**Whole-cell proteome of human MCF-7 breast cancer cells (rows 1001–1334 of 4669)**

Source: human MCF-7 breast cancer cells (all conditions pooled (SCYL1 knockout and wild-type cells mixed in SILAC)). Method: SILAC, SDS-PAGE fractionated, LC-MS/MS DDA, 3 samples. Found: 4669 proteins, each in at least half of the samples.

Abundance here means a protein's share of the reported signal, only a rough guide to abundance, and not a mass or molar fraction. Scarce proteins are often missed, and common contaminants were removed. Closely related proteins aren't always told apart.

- UBE2O ((E3-independent) E2 ubiquitin-conjugating enzyme); 150 ppm
- PXDN (Peroxidasin homolog); 150 ppm
- AK3 (GTP:AMP phosphotransferase AK3, mitochondrial); 150 ppm
- ARPC2 (Actin-related protein 2/3 complex subunit 2); 150 ppm
- PYCR2 (Pyrroline-5-carboxylate reductase 2); 150 ppm
- HSPA4L (Heat shock 70 kDa protein 4L); 150 ppm
- NIBAN2 (Protein Niban 2); 150 ppm
- NAA10 (N-alpha-acetyltransferase 10); 150 ppm
- PAFAH1B3 (Platelet-activating factor acetylhydrolase IB subunit alpha1); 150 ppm
- GOLGA2 (Golgin subfamily A member 2); 150 ppm
- EIF3M (Eukaryotic translation initiation factor 3 subunit M); 150 ppm
- NCKAP1 (Nck-associated protein 1); 150 ppm
- NDUFB10 (NADH dehydrogenase [ubiquinone] 1 beta subcomplex subunit 10); 150 ppm
- NIPSNAP1 (Protein NipSnap homolog 1); 150 ppm
- PRXL2A (Peroxiredoxin-like 2A); 150 ppm
- NUP160 (Nuclear pore complex protein Nup160); 150 ppm
- PFDN5 (Prefoldin subunit 5); 150 ppm
- TSFM (Elongation factor Ts, mitochondrial); 150 ppm
- ARF6 (ADP-ribosylation factor 6); 150 ppm
- RANBP1 (Ran-specific GTPase-activating protein); 150 ppm
- P4HA1 (Prolyl 4-hydroxylase subunit alpha-1); 150 ppm
- BUB3 (Mitotic checkpoint protein BUB3); 150 ppm
- COPE (Coatomer subunit epsilon); 150 ppm
- PMPCA (Mitochondrial-processing peptidase subunit alpha); 150 ppm
- RNH1 (Ribonuclease inhibitor); 140 ppm
- TACO1 (Translational activator of cytochrome c oxidase 1); 140 ppm
- U2SURP (U2 snRNP-associated SURP motif-containing protein); 140 ppm
- RNF213 (E3 ubiquitin-protein ligase RNF213); 140 ppm
- BAZ1A (Bromodomain adjacent to zinc finger domain protein 1A); 140 ppm
- GALK1 (Galactokinase); 140 ppm
- NUP214 (Nuclear pore complex protein Nup214); 140 ppm
- SYAP1 (Synapse-associated protein 1); 140 ppm
- SEC61B (Protein transport protein Sec61 subunit beta); 140 ppm
- ALDH3A2 (Aldehyde dehydrogenase family 3 member A2); 140 ppm
- MRPL43 (Large ribosomal subunit protein mL43); 140 ppm
- AFG3L2 (Mitochondrial inner membrane m-AAA protease component AFG3L2); 140 ppm
- SORD (Sorbitol dehydrogenase); 140 ppm
- MRPS6 (Small ribosomal subunit protein bS6m); 140 ppm
- UBA2 (SUMO-activating enzyme subunit 2); 140 ppm
- COASY (Bifunctional coenzyme A synthase); 140 ppm
- PRMT1 (Protein arginine N-methyltransferase 1); 140 ppm
- KDM1A (Lysine-specific histone demethylase 1A); 140 ppm
- SRP68 (Signal recognition particle subunit SRP68); 140 ppm
- ETF1 (Eukaryotic peptide chain release factor subunit 1); 140 ppm
- LSS (Lanosterol synthase); 140 ppm
- TRRAP (Transformation/transcription domain-associated protein); 140 ppm
- COPG2 (Coatomer subunit gamma-2); 140 ppm
- EIF6 (Eukaryotic translation initiation factor 6); 140 ppm
- GAPVD1 (GTPase-activating protein and VPS9 domain-containing protein 1); 140 ppm
- NDUFA5 (NADH dehydrogenase [ubiquinone] 1 alpha subcomplex subunit 5); 140 ppm
- MDN1 (Midasin); 140 ppm
- EIF4A3 (Eukaryotic initiation factor 4A-III); 140 ppm
- SDHB (Succinate dehydrogenase [ubiquinone] iron-sulfur subunit, mitochondrial); 140 ppm
- KDELR2 (ER lumen protein-retaining receptor 2); 140 ppm
- TOMM22 (Mitochondrial import receptor subunit TOM22 homolog); 140 ppm
- UTP20 (Small subunit processome component 20 homolog); 140 ppm
- MRPS34 (Small ribosomal subunit protein mS34); 140 ppm
- ATXN2L (Ataxin-2-like protein); 140 ppm
- MOV10 (Helicase MOV-10); 140 ppm
- MIX23 (Protein MIX23); 140 ppm
- PMM2 (Phosphomannomutase 2); 140 ppm
- MMS19 (MMS19 nucleotide excision repair protein homolog); 140 ppm
- NUP133 (Nuclear pore complex protein Nup133); 140 ppm
- EMC1 (ER membrane protein complex subunit 1); 140 ppm
- CNBP (CCHC-type zinc finger nucleic acid binding protein); 140 ppm
- NSDHL (Sterol-4-alpha-carboxylate 3-dehydrogenase, decarboxylating); 140 ppm
- ARPC5 (Actin-related protein 2/3 complex subunit 5); 140 ppm
- NIT2 (Omega-amidase NIT2); 140 ppm
- RER1 (Protein RER1); 140 ppm
- PDHB (Pyruvate dehydrogenase E1 component subunit beta, mitochondrial); 140 ppm
- ATAD3A (ATPase family AAA domain-containing protein 3A); 140 ppm
- GOLGA4 (Golgin subfamily A member 4); 140 ppm
- CGNL1 (Cingulin-like protein 1); 140 ppm
- STUB1 (E3 ubiquitin-protein ligase CHIP); 140 ppm
- VBP1 (Prefoldin subunit 3); 140 ppm
- AKAP1 (A-kinase anchor protein 1, mitochondrial); 140 ppm
- PSMB7 (Proteasome subunit beta type-7); 140 ppm
- MTA2 (Metastasis-associated protein MTA2); 140 ppm
- PSMD9 (26S proteasome non-ATPase regulatory subunit 9); 140 ppm
- EIF4E (Eukaryotic translation initiation factor 4E); 140 ppm
- PRPF3 (U4/U6 small nuclear ribonucleoprotein Prp3); 130 ppm
- ACAD9 (Complex I assembly factor ACAD9, mitochondrial); 130 ppm
- PSMD14 (26S proteasome non-ATPase regulatory subunit 14); 130 ppm
- RPL29 (Large ribosomal subunit protein eL29); 130 ppm
- AK4 (Adenylate kinase 4, mitochondrial); 130 ppm
- TXNDC12 (Thioredoxin domain-containing protein 12); 130 ppm
- PGLS (6-phosphogluconolactonase); 130 ppm
- PFN2 (Profilin-2); 130 ppm
- MYL12A/MYL12B/MYL9 (Myosin regulatory light chain 12A); 130 ppm
- HINT2 (Adenosine 5'-monophosphoramidase HINT2); 130 ppm
- HMGB3 (High mobility group protein B3); 130 ppm
- BID (BH3-interacting domain death agonist); 130 ppm
- DLAT (Dihydrolipoyllysine-residue acetyltransferase component of pyruvate dehydrogenase complex, mitochondrial); 130 ppm
- DDX24 (ATP-dependent RNA helicase DDX24); 130 ppm
- RTTN (Rotatin); 130 ppm
- ACSL3 (Fatty acid CoA ligase Acsl3); 130 ppm
- GSTK1 (Glutathione S-transferase kappa 1); 130 ppm
- NEDD8-MDP1 (Magnesium-dependent phosphatase 1); 130 ppm
- TIMM10 (Mitochondrial import inner membrane translocase subunit Tim10); 130 ppm
- ISCA2 (Iron-sulfur cluster assembly 2 homolog, mitochondrial); 130 ppm
- MYH10 (Myosin-10); 130 ppm
- SQSTM1 (Sequestosome-1); 130 ppm
- AIFM1 (Apoptosis-inducing factor 1, mitochondrial); 130 ppm
- FUBP3 (Far upstream element-binding protein 3); 130 ppm
- ALDH7A1 (Alpha-aminoadipic semialdehyde dehydrogenase); 130 ppm
- VDAC3 (Non-selective voltage-gated ion channel VDAC3); 130 ppm
- FDPS (Farnesyl pyrophosphate synthase); 130 ppm
- SQOR (Sulfide:quinone oxidoreductase, mitochondrial); 130 ppm
- EIF3G (Eukaryotic translation initiation factor 3 subunit G); 130 ppm
- UBL4A (Ubiquitin-like protein 4A); 130 ppm
- CPD (Carboxypeptidase D); 130 ppm
- SEC23A (Protein transport protein Sec23A); 130 ppm
- CD63 (CD63 antigen); 130 ppm
- CHCHD3 (MICOS complex subunit MIC19); 130 ppm
- CLIC3 (Chloride intracellular channel protein 3); 130 ppm
- ASPH (Aspartyl/asparaginyl beta-hydroxylase); 130 ppm
- ATP2A3 (Sarcoplasmic/endoplasmic reticulum calcium ATPase 3); 130 ppm
- INTS1 (Integrator complex subunit 1); 130 ppm
- PTGES2 (Prostaglandin E synthase 2); 130 ppm
- ARL1 (ADP-ribosylation factor-like protein 1); 130 ppm
- UFM1 (Ubiquitin-fold modifier 1); 130 ppm
- USP15 (Ubiquitin carboxyl-terminal hydrolase 15); 130 ppm
- SEC63 (Translocation protein SEC63 homolog); 130 ppm
- ACTB (Actin, cytoplasmic 1); 130 ppm
- DDX20 (Probable ATP-dependent RNA helicase DDX20); 130 ppm
- PRPF40A (Pre-mRNA-processing factor 40 homolog A); 130 ppm
- LYPLA1 (Acyl-protein thioesterase 1); 130 ppm
- CD47 (Leukocyte surface antigen CD47); 130 ppm
- UMPS (Uridine 5'-monophosphate synthase); 130 ppm
- PGRMC2 (Membrane-associated progesterone receptor component 2); 130 ppm
- VPS45 (Vacuolar protein sorting-associated protein 45); 130 ppm
- SRSF1 (Serine/arginine-rich splicing factor 1); 120 ppm
- HPRT1 (Hypoxanthine-guanine phosphoribosyltransferase); 120 ppm
- NDUFB1 (NADH dehydrogenase [ubiquinone] 1 beta subcomplex subunit 1); 120 ppm
- MRPL14 (Large ribosomal subunit protein uL14m); 120 ppm
- MON2 (Protein MON2 homolog); 120 ppm
- CMC1 (COX assembly mitochondrial protein homolog); 120 ppm
- MYG1 (MYG1 exonuclease); 120 ppm
- RBM39 (RNA-binding protein 39); 120 ppm
- TRMT10C (tRNA methyltransferase 10 homolog C); 120 ppm
- MRPL27 (Large ribosomal subunit protein bL27m); 120 ppm
- PGRMC1 (Membrane-associated progesterone receptor component 1); 120 ppm
- ARL6IP5 (PRA1 family protein 3); 120 ppm
- MRPL17 (Large ribosomal subunit protein bL17m); 120 ppm
- PRRC2A (Protein PRRC2A); 120 ppm
- MRPS2 (Small ribosomal subunit protein uS2m); 120 ppm
- SRPRA (Signal recognition particle receptor subunit alpha); 120 ppm
- PKP3 (Plakophilin-3); 120 ppm
- PSME3 (Proteasome activator complex subunit 3); 120 ppm
- PRPF4 (U4/U6 small nuclear ribonucleoprotein Prp4); 120 ppm
- NAA25 (N-alpha-acetyltransferase 25, NatB auxiliary subunit); 120 ppm
- SEC23IP (SEC23-interacting protein); 120 ppm
- CBX3 (Chromobox protein homolog 3); 120 ppm
- SPINT2 (Kunitz-type protease inhibitor 2); 120 ppm
- PSAP (Prosaposin); 120 ppm
- AP3D1 (AP-3 complex subunit delta-1); 120 ppm
- EWSR1 (RNA-binding protein EWS); 120 ppm
- PTP4A2 (Protein tyrosine phosphatase type IVA 2); 120 ppm
- RPL37A (Large ribosomal subunit protein eL43); 120 ppm
- OSBPL8 (Oxysterol-binding protein-related protein 8); 120 ppm
- RTN3 (Reticulon-3); 120 ppm
- YWHAH (14-3-3 protein eta); 120 ppm
- CISD1 (CDGSH iron-sulfur domain-containing protein 1); 120 ppm
- PABPC4 (Polyadenylate-binding protein 4); 120 ppm
- PTMA (Prothymosin alpha); 120 ppm
- RBM3 (RNA-binding protein 3); 120 ppm
- UBA6 (Ubiquitin-like modifier-activating enzyme 6); 120 ppm
- GAK (Cyclin-G-associated kinase); 120 ppm
- ARPC5L (Actin-related protein 2/3 complex subunit 5-like protein); 120 ppm
- PFAS (Phosphoribosylformylglycinamidine synthase); 120 ppm
- NDUFC2/NDUFC2-KCTD14 (NADH dehydrogenase [ubiquinone] 1 subunit C2); 120 ppm
- MRPS22 (Small ribosomal subunit protein mS22); 120 ppm
- SUCLG1 (Succinate--CoA ligase [ADP/GDP-forming] subunit alpha, mitochondrial); 120 ppm
- MYDGF (Myeloid-derived growth factor); 120 ppm
- ENSA (Alpha-endosulfine); 120 ppm
- ITGB4 (Integrin beta-4); 120 ppm
- TMED4 (Transmembrane emp24 domain-containing protein 4); 120 ppm
- RAB3GAP2 (Rab3 GTPase-activating protein non-catalytic subunit); 120 ppm
- LAMP1 (Lysosome-associated membrane glycoprotein 1); 120 ppm
- MRPS28 (Small ribosomal subunit protein bS1m); 120 ppm
- SEPTIN11 (Septin-11); 120 ppm
- XPO7 (Exportin-7); 120 ppm
- UBE2C (Ubiquitin-conjugating enzyme E2 C); 120 ppm
- ARF5 (ADP-ribosylation factor 5); 120 ppm
- HIBADH (3-hydroxyisobutyrate dehydrogenase, mitochondrial); 110 ppm
- RO60 (RNA-binding protein RO60); 110 ppm
- NDUFAF2 (NADH dehydrogenase [ubiquinone] 1 alpha subcomplex assembly factor 2); 110 ppm
- DCTN4 (Dynactin subunit 4); 110 ppm
- GSS (Glutathione synthetase); 110 ppm
- LASP1 (LIM and SH3 domain protein 1); 110 ppm
- CORO1C (Coronin-1C); 110 ppm
- ROMO1 (Reactive oxygen species modulator 1); 110 ppm
- COX20 (Cytochrome c oxidase assembly protein COX20, mitochondrial); 110 ppm
- WASHC5 (WASH complex subunit 5); 110 ppm
- DRG1 (Developmentally-regulated GTP-binding protein 1); 110 ppm
- VAT1 (Synaptic vesicle membrane protein VAT-1 homolog); 110 ppm
- ABCC1 (Multidrug resistance-associated protein 1); 110 ppm
- OCIAD2 (OCIA domain-containing protein 2); 110 ppm
- SNX2 (Sorting nexin-2); 110 ppm
- GPD1L (Glycerol-3-phosphate dehydrogenase 1-like protein); 110 ppm
- PTRHD1 (Putative peptidyl-tRNA hydrolase PTRHD1); 110 ppm
- RRM2 (Ribonucleoside-diphosphate reductase subunit M2); 110 ppm
- AP1S1 (AP-1 complex subunit sigma-1A); 110 ppm
- DPM3 (Dolichol-phosphate mannosyltransferase subunit 3); 110 ppm
- SKP1 (S-phase kinase-associated protein 1); 110 ppm
- MAP4K4/MINK1/TNIK (Mitogen-activated protein kinase kinase kinase kinase 4); 110 ppm
- FLNC (Filamin-C); 110 ppm
- DNM1L (Dynamin-1-like protein); 110 ppm
- G3BP2 (Ras GTPase-activating protein-binding protein 2); 110 ppm
- ATOX1 (Copper transport protein ATOX1); 110 ppm
- EIF2B1 (Translation initiation factor eIF2B subunit alpha); 110 ppm
- FXR1 (RNA-binding protein FXR1); 110 ppm
- RMDN1 (Regulator of microtubule dynamics protein 1); 110 ppm
- FAF2 (FAS-associated factor 2); 110 ppm
- RAB8A (Ras-related protein Rab-8A); 110 ppm
- UGP2 (UTP--glucose-1-phosphate uridylyltransferase); 110 ppm
- ABRACL (Costars family protein ABRACL); 110 ppm
- DDX27 (Probable ATP-dependent RNA helicase DDX27); 110 ppm
- RPL36A (Large ribosomal subunit protein eL42); 110 ppm
- TTN (Titin); 110 ppm
- CHERP (Calcium homeostasis endoplasmic reticulum protein); 110 ppm
- MRPL15 (Large ribosomal subunit protein uL15m); 110 ppm
- PHF8 (Histone lysine demethylase PHF8); 110 ppm
- CSNK2A1/CSNK2A3 (Casein kinase II subunit alpha); 110 ppm
- NDUFV1 (NADH dehydrogenase [ubiquinone] flavoprotein 1, mitochondrial); 110 ppm
- SNRPB2 (U2 small nuclear ribonucleoprotein B''); 110 ppm
- PFKM (ATP-dependent 6-phosphofructokinase, muscle type); 110 ppm
- SF3A3 (Splicing factor 3A subunit 3); 110 ppm
- IPO9 (Importin-9); 110 ppm
- DHCR24 (Delta(24)-sterol reductase); 110 ppm
- C1QBP (Complement component 1 Q subcomponent-binding protein, mitochondrial); 110 ppm
- ANXA7 (Annexin A7); 110 ppm
- SMARCA5 (SWI/SNF-related matrix-associated actin-dependent regulator of chromatin subfamily A member 5); 110 ppm
- ISOC1 (Isochorismatase domain-containing protein 1); 110 ppm
- AP1M2 (AP-1 complex subunit mu-2); 110 ppm
- RBM12 (RNA-binding protein 12); 110 ppm
- PRPS2 (Ribose-phosphate pyrophosphokinase 2); 110 ppm
- ME1 (NADP-dependent malic enzyme); 110 ppm
- CPSF6 (Cleavage and polyadenylation specificity factor subunit 6); 110 ppm
- GRSF1 (G-rich sequence factor 1); 110 ppm
- CAT (Catalase); 110 ppm
- NDUFA10 (NADH dehydrogenase [ubiquinone] 1 alpha subcomplex subunit 10, mitochondrial); 110 ppm
- ADAR (Double-stranded RNA-specific adenosine deaminase); 110 ppm
- H1-0 (Histone H1.0); 110 ppm
- LEO1 (RNA polymerase-associated protein LEO1); 110 ppm
- DCTN2 (Dynactin subunit 2); 110 ppm
- NPLOC4 (Nuclear protein localization protein 4 homolog); 110 ppm
- TWF1 (Twinfilin-1); 110 ppm
- COA3 (Cytochrome c oxidase assembly factor 3 homolog, mitochondrial); 100 ppm
- MRPL11 (Large ribosomal subunit protein uL11m); 100 ppm
- MTOR (Serine/threonine-protein kinase mTOR); 100 ppm
- ARPC1B (Actin-related protein 2/3 complex subunit 1B); 100 ppm
- YBX1 (Y-box-binding protein 1); 100 ppm
- MRPS17 (Small ribosomal subunit protein uS17m); 100 ppm
- BAG3 (BAG family molecular chaperone regulator 3); 100 ppm
- PPP6R3 (Serine/threonine-protein phosphatase 6 regulatory subunit 3); 100 ppm
- GGCT (Gamma-glutamylcyclotransferase); 100 ppm
- H2AZ2/H2AZ1 (Histone H2A.V); 100 ppm
- TUBA1A/TUBA3E (Tubulin alpha-1A chain); 100 ppm
- SMC3 (Structural maintenance of chromosomes protein 3); 100 ppm
- MAGOHB (Protein mago nashi homolog 2); 100 ppm
- RTRAF (RNA transcription, translation and transport factor protein); 100 ppm
- CLIP1 (CAP-Gly domain-containing linker protein 1); 100 ppm
- PPP1R12A (Protein phosphatase 1 regulatory subunit 12A); 100 ppm
- MAPK3 (Mitogen-activated protein kinase 3); 100 ppm
- HP1BP3 (Heterochromatin protein 1-binding protein 3); 100 ppm
- NT5DC1 (5'-nucleotidase domain-containing protein 1); 100 ppm
- NDUFV2 (NADH dehydrogenase [ubiquinone] flavoprotein 2, mitochondrial); 100 ppm
- FANCI (Fanconi anemia group I protein); 100 ppm
- BCAS2 (Pre-mRNA-splicing factor SPF27); 100 ppm
- CARS1 (Cysteine--tRNA ligase, cytoplasmic); 100 ppm
- GBA1 (Lysosomal acid glucosylceramidase); 100 ppm
- SNU13 (NHP2-like protein 1); 100 ppm
- EDF1 (Endothelial differentiation-related factor 1); 100 ppm
- COX7A2L (Cytochrome c oxidase subunit 7A2-like, mitochondrial); 100 ppm
- DTYMK (Thymidylate kinase); 100 ppm
- PDLIM5 (PDZ and LIM domain protein 5); 99 ppm
- SBDS (Ribosome maturation protein SBDS); 99 ppm
- APEH (Acylamino-acid-releasing enzyme); 99 ppm
- USP8 (Ubiquitin carboxyl-terminal hydrolase 8); 99 ppm
- COPS4 (COP9 signalosome complex subunit 4); 99 ppm
- ASAH1 (Acid ceramidase); 99 ppm
- RPRD2 (Regulation of nuclear pre-mRNA domain-containing protein 2); 99 ppm
- HDAC2 (Histone deacetylase 2); 99 ppm
- MRPL16 (Large ribosomal subunit protein uL16m); 99 ppm
- MAP1LC3B/MAP1LC3B2/MAP1LC3A (Microtubule-associated protein 1 light chain 3 beta); 99 ppm
- SPCS1 (Signal peptidase complex subunit 1); 99 ppm
- RBM4/RBM4B (RNA-binding protein 4); 99 ppm
- LSM8 (U6 snRNA-associated Sm-like protein LSm8); 98 ppm
- BZW2 (eIF5-mimic protein 1); 98 ppm
- ERMP1 (Endoplasmic reticulum metallopeptidase 1); 98 ppm
- POLR2H (DNA-directed RNA polymerases I, II, and III subunit RPABC3); 98 ppm
- ELP1 (Elongator complex protein 1); 98 ppm
- RAB3GAP1 (Rab3 GTPase-activating protein catalytic subunit); 98 ppm
- RDH11 (Retinol dehydrogenase 11); 98 ppm
- NDUFS6 (NADH dehydrogenase [ubiquinone] iron-sulfur protein 6, mitochondrial); 98 ppm
- LAMTOR3 (Ragulator complex protein LAMTOR3); 98 ppm
- CLPX (ATP-dependent clpX-like chaperone, mitochondrial); 97 ppm
- UCHL5 (Ubiquitin carboxyl-terminal hydrolase isozyme L5); 97 ppm
- NCAPG (Condensin complex subunit 3); 97 ppm
- COLGALT1 (Procollagen galactosyltransferase 1); 97 ppm
- TSTD1 (Thiosulfate:glutathione sulfurtransferase); 97 ppm
- DYNC1LI1 (Cytoplasmic dynein 1 light intermediate chain 1); 97 ppm
- UQCC3 (Ubiquinol-cytochrome-c reductase complex assembly factor 3); 97 ppm
- UFD1 (Ubiquitin recognition factor in ER-associated degradation protein 1); 97 ppm
- TMED7 (Transmembrane emp24 domain-containing protein 7); 97 ppm
- UBE2K (Ubiquitin-conjugating enzyme E2 K); 97 ppm
- AP2A2 (AP-2 complex subunit alpha-2); 97 ppm
- CUL3 (Cullin-3); 96 ppm
- DAP3 (Small ribosomal subunit protein mS29); 96 ppm
- SUPT6H (Transcription elongation factor SPT6); 96 ppm
- SRM (Spermidine synthase); 96 ppm
- U2AF2 (Splicing factor U2AF 65 kDa subunit); 95 ppm
- SEC24A (Protein transport protein Sec24A); 95 ppm
- GFUS (GDP-L-fucose synthase); 95 ppm
- HGS (Hepatocyte growth factor-regulated tyrosine kinase substrate); 95 ppm
- NEDD8 (Ubiquitin-like protein NEDD8); 95 ppm
- UBE2M (NEDD8-conjugating enzyme Ubc12); 95 ppm
- SCFD1 (Sec1 family domain-containing protein 1); 95 ppm
- LSM3 (U6 snRNA-associated Sm-like protein LSm3); 95 ppm
- NOL6 (Nucleolar protein 6); 95 ppm
- PAM16 (Mitochondrial import inner membrane translocase subunit TIM16); 94 ppm
- DUSP23 (Dual specificity protein phosphatase 23); 94 ppm
- MCMBP (Mini-chromosome maintenance complex-binding protein); 94 ppm
- ISOC2 (Isochorismatase domain-containing protein 2); 94 ppm
- GNG10 (Guanine nucleotide-binding protein G(I)/G(S)/G(O) subunit gamma-10); 94 ppm
- CST3 (Cystatin-C); 93 ppm
- GTPBP4 (GTP-binding protein 4); 93 ppm
- AP2M1 (AP-2 complex subunit mu); 93 ppm
- BTF3L4 (Transcription factor BTF3 homolog 4); 93 ppm
- IVD (Isovaleryl-CoA dehydrogenase, mitochondrial); 93 ppm
- RAE1 (mRNA export factor RAE1); 93 ppm
- NUDT5 (ADP-sugar pyrophosphatase); 93 ppm
- TARS2 (Threonine--tRNA ligase, mitochondrial); 93 ppm